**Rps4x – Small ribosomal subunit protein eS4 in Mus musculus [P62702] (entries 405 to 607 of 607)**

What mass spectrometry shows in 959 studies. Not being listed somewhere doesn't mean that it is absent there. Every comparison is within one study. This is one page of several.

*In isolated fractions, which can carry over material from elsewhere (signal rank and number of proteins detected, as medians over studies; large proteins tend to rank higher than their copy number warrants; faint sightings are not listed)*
brain, pericentric heterochromatin — rank 100 of 2800 (1 study)
GT1-7 cells, mitochondria — rank 110 of 3400 (1 study)
brain, extracellular vesicles — rank 94 of 2300 (2 studies, 38 to 150)
C2C12 cells, nucleus — rank 170 of 5800 (1 study)
brown adipocytes, mitochondria — rank 130 of 3200 (1 study)
placenta, extracellular vesicles — rank 80 of 1200 (1 study)
B16-F10 cells, protein aggregates — rank 84 of 1400 (1 study)
Neuro-2a cells, soluble fraction — rank 81 of 1300 (1 study)
embryonic stem cells, acid-extracted histones — rank 81 of 1200 (1 study)
MIN6 cells, extracellular vesicles — rank 77 of 1100 (1 study)
leptotene/zygotene spermatocytes, chromatin — rank 99 of 1700 (1 study)
heart left ventricle, soluble fraction — rank 150 of 3800 (1 study)
cortical neuron soma, soma — rank 190 of 5800 (1 study)
liver, nucleus — rank 130 of 2800 (1 study)
embryonic fibroblasts, membranes — rank 150 of 3700 (1 study)
brain, ribosomes — rank 46 of 340 (1 study)
Matrigel, extracellular matrix — rank 55 of 460 (1 study)
pancreas, soluble fraction — rank 160 of 4000 (1 study)
lens, membranes — rank 47 of 330 (1 study)
retina outer nuclear layer, outer nuclear layer — rank 150 of 3200 (1 study)
lung, nuclear extract — rank 230 of 7400 (1 study)
kidney, nuclear extract — rank 230 of 7200 (1 study)
dermal microvascular endothelial cells, extracellular vesicles — rank 160 of 3300 (1 study)
cerebral cortex, cytosol — rank 240 of 8200 (1 study)
brain, nucleus — rank 150 of 3100 (1 study)
kidney, ribosomes — rank 49 of 310 (1 study)
pancreas, extracellular matrix-enriched fraction — rank 99 of 1200 (1 study)
bone marrow c-Kit+ cells, culture medium — rank 95 of 1000 (1 study)
bone marrow neutrophils, neutrophil extracellular traps — rank 200 of 4600 (1 study)
bronchoalveolar lavage fluid, extracellular vesicles — rank 54 of 330 (1 study)
iKras PDAC cells, OOPS organic phase — rank 150 of 2600 (1 study)
Neuro-2a cells, insoluble fraction — rank 87 of 800 (1 study)
retina, membranes — rank 160 of 2600 (2 studies, 130 to 190)
bone marrow-derived dendritic cells, phagosomes — rank 150 of 2300 (1 study)
iKras PDAC cells, RNA-bound proteins (OOPS interface) — rank 150 of 2200 (1 study)
inferior colliculus, synaptosome-enriched P2 fraction — rank 220 of 4700 (1 study)
liver, extracellular matrix — rank 170 of 2800 (1 study)
C2C12 myotubes, culture medium — rank 110 of 1200 (1 study)
T-cell blasts, exosomes — rank 180 of 3100 (1 study)
pachytene/diplotene/diakinesis spermatocytes, chromatin — rank 150 of 2000 (1 study)
4T1 cells, extracellular vesicles — rank 110 of 1100 (1 study)
spleen, integral membranes — rank 160 of 2200 (1 study)
heart, decellularized extracellular matrix — rank 180 of 2600 (1 study)
cytotoxic T cells, extracellular vesicles — rank 110 of 1100 (2 studies, 86 to 140)
brain endothelial cells, culture medium — rank 160 of 2000 (1 study)
embryonic fibroblasts, chromatin gradient fraction 2 — rank 160 of 1900 (1 study)
liver, pericentric heterochromatin — rank 180 of 2100 (1 study)
liver, membranes — rank 230 of 3500 (1 study)
skeletal muscle, insoluble fraction — rank 160 of 1800 (1 study)
liver, post-nuclear supernatant — rank 250 of 3800 (1 study)
brain endothelial cells, extracellular vesicles — rank 280 of 4900 (1 study)
embryonic fibroblasts, cytoplasm — rank 180 of 2000 (1 study)
bone marrow, membranes — rank 380 of 8500 (1 study)
embryonic fibroblasts, chromatin gradient fraction 3 — rank 130 of 990 (1 study)
hippocampus, cytosol — rank 370 of 7800 (1 study)
spinal cord, insoluble fraction — rank 260 of 3800 (1 study)
T-cell blasts, T-cell immunological synaptosomes — rank 250 of 3300 (1 study)
hepatocytes, culture medium — rank 170 of 1400 (1 study)
bone marrow neutrophils, neutrophil extracellular traps (Mus musculus with SFTS virus) — rank 290 of 4200 (1 study)
RAW264.7 cells, extracellular vesicles — rank 140 of 930 (1 study)
tail tendon, soluble fraction — rank 230 of 2600 (1 study)
4T1 cells, big extracellular vesicles — rank 120 of 620 (1 study)
MH-S cells, extracellular vesicles — rank 330 of 4300 (1 study)
primary hepatocytes, insoluble fraction — rank 230 of 2200 (1 study)
RAW264.7 cells, culture medium — rank 130 of 680 (1 study)
8661 pancreatic cancer cells, culture medium — rank 270 of 2600 (1 study)
T cells, extracellular vesicles — rank 130 of 620 (1 study)
splenic dendritic cells, plasma membrane — rank 200 of 1400 (1 study)
blood plasma, extracellular vesicles — rank 220 of 1500 (1 study)
primary myoblasts, cytoplasm — rank 340 of 3800 (1 study)
TKE2 cells, extracellular vesicles — rank 190 of 1200 (1 study)
epiblast stem cells, chromatin — rank 360 of 4000 (1 study)
liver, cytoplasm — rank 480 of 6600 (1 study)
embryonic stem cells, nuclear extract — rank 350 of 3200 (2 studies, 280 to 420)
3T3-J2 fibroblasts, culture medium — rank 200 of 1100 (1 study)
9091 pancreatic cancer cells, culture medium — rank 330 of 2700 (1 study)
cortical cultures, culture medium — rank 310 of 2500 (1 study)
SCLC cells, extracellular vesicles — rank 310 of 2300 (1 study)
embryonic stem cells, chromatin — rank 380 of 3400 (6 studies, 170 to 620)
MC38 cells, culture medium — rank 270 of 1800 (1 study)
bone marrow-derived macrophages, culture medium — rank 230 of 1200 (1 study)
B16-F10 cells, extracellular vesicles — rank 260 of 1400 (2 studies, 140 to 370)
heart, membranes — rank 420 of 3800 (2 studies, 420 to 430)
gastrocnemius muscle, soluble fraction — rank 450 of 4300 (1 study)
brown adipose tissue, mitochondria — rank 380 of 2700 (2 studies, 350 to 400)
hippocampus, autophagic vesicles — rank 310 of 1800 (1 study)
B16-F1 cells, extracellular vesicles — rank 280 of 1500 (1 study)
RAW264.7 cells, exosomes — rank 210 of 790 (1 study)
cortical cultures, culture medium (Mus musculus with Human alphaherpesvirus 1) — rank 390 of 2600 (1 study)
bone marrow-derived macrophages, extracellular vesicles — rank 220 of 830 (1 study)
cultured cancer cell lines, extracellular vesicles — rank 290 of 1400 (1 study)
gonadal white adipocytes, culture medium — rank 660 of 6900 (1 study)
kidney, extracted fraction — rank 380 of 2300 (1 study)
B16-F1R2 cells, extracellular vesicles — rank 330 of 1500 (1 study)
cerebral cortex, synaptosomes — rank 670 of 6400 (2 studies, 620 to 730)
intestinal organoids, mitochondria — rank 440 of 2700 (1 study)
embryonic fibroblasts, chromatin gradient fraction 4 — rank 370 of 1900 (1 study)
RAW264.7 cells, phagosomes — rank 460 of 2800 (1 study)
reprogrammed hepatocytes, culture medium — rank 370 of 1700 (1 study)
tail tendon, high salt/SDS extract — rank 310 of 1100 (1 study)
skeletal muscle, soluble fraction — rank 510 of 3100 (1 study)
lung, soluble fraction — rank 400 of 1900 (1 study)
forebrain excitatory neurons, nucleus — rank 440 of 2100 (1 study)
hippocampus, synaptosomes — rank 680 of 4900 (4 studies, 570 to 1300)
liver, extracellular vesicles — rank 360 of 1400 (1 study)
cerebral cortex, synaptic fraction — rank 420 of 1700 (1 study)
astrocytes, culture medium — rank 630 of 3400 (1 study)
heart, mitochondria — rank 490 of 2000 (1 study)
lung, insoluble fraction — rank 500 of 2000 (1 study)
early differentiated embryonic stem cells, chromatin — rank 740 of 4200 (1 study)
cerebellum, synaptic membranes — rank 660 of 3000 (1 study)
striatum, synaptic membranes — rank 660 of 3000 (1 study)
striatum, synaptosomes — rank 1100 of 7800 (1 study)
lung, extracellular vesicles — rank 640 of 2600 (1 study)
intestine, integral membranes — rank 560 of 1900 (1 study)
brain, mitochondria — rank 660 of 2400 (1 study)
brain, synaptoneurosomes — rank 920 of 4300 (1 study)
brain, membranes — rank 900 of 4000 (2 studies, 860 to 940)
E0771 LM2 cells, plasma membrane — rank 830 of 3300 (1 study)
hippocampus, P2 membrane fraction — rank 780 of 2900 (1 study)
hippocampus, synaptic membranes — rank 830 of 2900 (1 study)
primary hepatocytes, culture medium — rank 820 of 2900 (1 study)
cerebral cortex, synaptoneurosomes — rank 1900 of 8600 (1 study)

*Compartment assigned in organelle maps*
ribosome — kidney, liver, tibialis anterior muscle

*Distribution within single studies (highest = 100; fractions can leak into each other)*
blastocyst 100, morula 53, germinal vesicle oocytes 21, 8-cell embryo 14, down to 2-cell embryo 7
left ventricle 100, right ventricle 79, left atrium 51, right atrium 38
liver 100, kidney 42, brain 26
thymus 100, spleen 79, lung 31, kidney 6
blastocyst 100, morula 55, 8-cell embryo 33, MII oocytes 23, down to late 2-cell embryo 14
liver 100, kidney 54, brain 33
bone marrow 100, spleen 90, liver 53, stomach 51, down to skeletal muscle 22
paw skin 100, dorsal root ganglion 82, dorsal spinal cord 25, sciatic nerve 20
fractions of neural stem cells: cytosol 100, whole 61, nucleus 20
retina 100, cone photoreceptors 82, rod photoreceptors 22
fractions of 4T1 cells: 2800 g pellet 100, small extracellular vesicles 71, large extracellular vesicles 53, blebbisomes 18, down to motile vesicles 2

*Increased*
8-cell embryo vs 4-cell embryo, in mouse oocytes and preimplantation embryos: 2× (n=3)
high-fat diet vs normal chow diet, in aorta arch of adult male Ldlr-/- mice: 1.7× (n=5)
angiotensin II infusion vs saline, in aorta segments of adult male Apoe-/- mice: 6.4× (n=48)
high-fat diet vs regular chow diet, 6 months, in aorta of Ldlr-deficient mice: 1.5× (n=4)
LPS + IL-4 stimulation vs naive, in primary B cells from mouse lymph nodes, activated in culture: 2.2× (n=3)
activated vs naive, in primary B cells from mouse lymph nodes: 2.8× (n=3)
LPS and IL-4 (24 h) vs naive, in CD19+ B cells sorted from lymph nodes of adult C57BL/6 mice: 2.4× (n=3)
anti-CD40 (40 h) vs naive, in B cells purified from lymph nodes of adult C57BL/6 mice: 1.7× (n=3)
anti-CD40 + IL-4 (40 h) vs naive, in B cells purified from lymph nodes of adult C57BL/6 mice: 1.8× (n=3)
anti-IgM (40 h) vs naive, in B cells purified from lymph nodes of adult C57BL/6 mice: 2.6× (n=3)
anti-IgM + anti-CD40 (40 h) vs naive, in B cells purified from lymph nodes of adult C57BL/6 mice: 2.6× (n=3); this study has 2 more such comparisons
blastocyst vs full-grown oocyte, in blastocysts from C57BL/6J female x PWK/PhJ male mice, cultured in vitro from 8-cell embryos vs full-grown oocytes of C57BL/6J female mice: 4.4× (n=2)
Candida albicans infection (5 days) vs PBS injection, in flow-sorted bone marrow neutrophils of adult mice: 1.7× (n=3)
24 h anti-CD3/CD28 activation vs resting, wild type, in naive CD4 T cells sorted from lymph nodes of mice: 1.6× (n=3)
insulin glargine vs vehicle, in Atm knockout, in cerebellum of adult mice: 1.7× (n=3)
neonatal vs normal-hearing adult, in cochleae of male BALB/c mice vs cochleae of adult male BALB/c mice: 3.3× (n=3)
day 3 vs day 0 of reprogramming, wild-type, in mouse embryonic fibroblasts and early iPSC colonies during reprogramming with Yamanaka factors: 1.6× (n=3)
RAPIDASH eluate vs sucrose cushion pellet, in ribosome-associated proteins enriched by RAPIDASH from mouse E14 embryonic stem cells vs ribosome-containing sucrose cushion pellet from mouse E14 embryonic stem cells: 1.7× (n=3)
4 weeks high-fat diet then 4 weeks chow vs 8 weeks regular chow, in epididymal visceral white adipose tissue of mice: 1.7× (n=5)
medium from Atg7 knockout adipocytes vs medium from wild type adipocytes, both on high-fat diet, in medium conditioned for 24 h by gonadal white adipose tissue adipocytes from high-fat-diet-fed mice: 2× (n=4)
Ssbp1 knockout vs control, in ultrapure mitochondria isolated from hearts of 17-week-old mice: 1.5× (n=5)
AAV wild-type Rbm20 vs PBS, in wild-type mice, in hearts of mice: 1.3× (n=4)
wild-type Citrobacter rodentium infection vs uninfected, in intestinal epithelial cells isolated from the colon of mice: 1.3× (n=2)
4F mini-oocytes (day 21) vs in vivo fully grown oocytes, in oocyte-like cells (mini-oocytes) induced in culture from mouse embryonic stem cells vs fully grown oocytes collected from ovaries of mice: 1.8× (n=3)
8F mini-oocytes (day 21) vs in vivo fully grown oocytes, in oocyte-like cells (mini-oocytes) induced in culture from mouse embryonic stem cells vs fully grown oocytes collected from ovaries of mice: 1.6× (n=3)
morula vs 8-cell embryo, in mouse oocytes and pre-implantation embryos, zona pellucida removed: 3.7× (n=2)
morula vs 8-cell embryo, in mouse oocytes and preimplantation embryos: 1.6× (n=3)
24 h activation with anti-CD3/CD28 vs resting, young mice, in naive CD4+ T cells purified from spleens of mice: 2.1× (n=3)
cycloheximide vs control, in mouse NIH/3T3 fibroblasts: 1.7× (n=4)
24 h 2D culture of primary hepatocytes vs whole liver, in primary hepatocytes isolated from liver of adult male C57BL/6NTac mice and 2D-cultured vs liver of adult male C57BL/6NTac mice: 3.5× (n=8)
repeated LPS stimulation (LPS-tolerant) vs single LPS stimulation, in serum-free culture medium (secretome) of mouse RAW264.7 macrophages: 1.7× (n=4)
homozygous R349P desmin knock-in vs wild type, type I fibers, in laser-microdissected type I fibers of soleus and tibialis anterior muscle from mice: quantified only in HOM type I (n=3)
activated (CD11a-positive) vs control (CD11a-negative) CD4+ T cells, in P2rx7 knockout mice, in flow-sorted splenic CD4+ T cells from Plasmodium chabaudi-infected mice at day 6 of infection: 1.5× (n=3)

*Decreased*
M1 polarisation vs M0, wild-type macrophages, in conditioned medium (secretome) of cultured wild-type mouse bone marrow-derived macrophages: 1.7× (n=4)
4 weeks vs 1 week of age, in brain of C57BL/6J mice: 1.8× (n=9)
ZNG1 mutant vs wild type, both with Beng50, in cultured mouse cells with mutant ZNG1 vs cultured mouse cells with wild-type ZNG1: 1.8× (n=4)
2i + LIF medium vs serum + LIF medium, in chromatin purified by SPACE from 46C mouse embryonic stem cells: 1.6× (n=2)
day 4 neutrophils vs day 0 progenitors, control cells, in neutrophils differentiated from mouse Hoxb8 cells for 4 days vs mouse Hoxb8 cell-derived progenitors, before differentiation: 2.4× (n=3)
day 21 vs day 7 of osteogenic differentiation, in matrix vesicles isolated from extracellular matrix of MC3T3-E1 mouse osteoblast cultures: 2.2× (n=3)
lean-mouse adipocyte EVs (SEC) vs vehicle, in SILAC heavy-labelled mouse MIN6 insulinoma cells: 1.5× (n=4)
E15.5 vs E14, in neocortex lysate of CD-1 mice: 1.6× (n=3)
beta-cell Atg7 knockout vs littermate control, in islets of Langerhans from young adult mice: 1.3× (n=3)
14-week-old vs 4-week-old females, in sciatic nerve of C57BL/6J mice: 1.6× (n=3)
old vs young, in back skin of mice: 1.3× (n=4)

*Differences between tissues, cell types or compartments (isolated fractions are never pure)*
MoVes vs small EVs, in extracellular vesicles from mouse 4T1 breast cancer cells: 39× lower (n=3)
MoVes vs large EVs, in extracellular vesicles from mouse 4T1 breast cancer cells: 38× lower (n=3)
brain capillary fraction vs whole brain lysate, in Mus musculus: 1.6× higher (n=4)
GFP-positive interneurons vs GFP-negative cells, both sham, in Mus musculus: 1.7× higher (n=6)
dorsal spinal cord vs dorsal root ganglia, in Mus musculus: 3.2× lower (n=6)
kidney vs brain, in Mus musculus: 1.6× higher (n=2)
kidney vs liver, ZT4, in Mus musculus nuclear extract: 2.3× lower (n=3)
kidney vs liver, ZT7, in Mus musculus nuclear extract: 3.4× lower (n=3)
left atrium vs left ventricle, in heart tissue of mice: 2× lower (n=3)
liver vs kidney, in Mus musculus: 1.4× higher (n=4)
liver vs brain, in Mus musculus: 3.9× higher (n=2)
liver vs brain, in Mus musculus: 3× higher (n=2)
lung vs kidney, in Mus musculus: 4.4× higher (n=3)
lung vs liver, ZT7, in Mus musculus nuclear extract: 5.8× lower (n=3)
lung vs liver, ZT10, in Mus musculus nuclear extract: 3× lower (n=3)
nucleus vs whole cell input, in mouse neural stem cells: 3.1× lower (n=4)
nucleus vs cytosol, in mouse neural stem cells: 5.1× lower (n=4)
sorted mast cells vs total peritoneal exudate cells, in Mus musculus: 1.5× lower (n=6)
outer nuclear layer vs photoreceptor segments, in control mice, in Mus musculus: 1.6× lower (n=6)
right atrium vs right ventricle, in heart tissue of mice: 1.8× lower (n=3)
epithelial cell-enriched fraction vs whole jejunum tissue, in Mus musculus: 1.5× lower (n=9)
TIS vs parental cell lysate, in Mus musculus T-cell blasts: 2.3× lower (n=3)
exosomes vs parental cell lysate, in Mus musculus T-cell blasts: 1.6× lower (n=3)